Canis lupus MCM6, DNA replication licensing factor MCM6 [A0A8C0NN33]

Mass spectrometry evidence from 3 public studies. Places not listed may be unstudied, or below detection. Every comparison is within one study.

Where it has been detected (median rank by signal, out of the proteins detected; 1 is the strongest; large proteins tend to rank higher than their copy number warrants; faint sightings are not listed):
- MDCK cells (Canis lupus familiaris with Influenza A virus) — rank 890 of 1300 (1 study)
- endothelial colony-forming cells — rank 2700 of 7200 (1 study)

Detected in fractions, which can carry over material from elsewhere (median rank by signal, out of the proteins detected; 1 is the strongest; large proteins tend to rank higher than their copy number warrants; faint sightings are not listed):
- dog uterine stromal cells, extracellular vesicles — rank 650 of 2200 (1 study)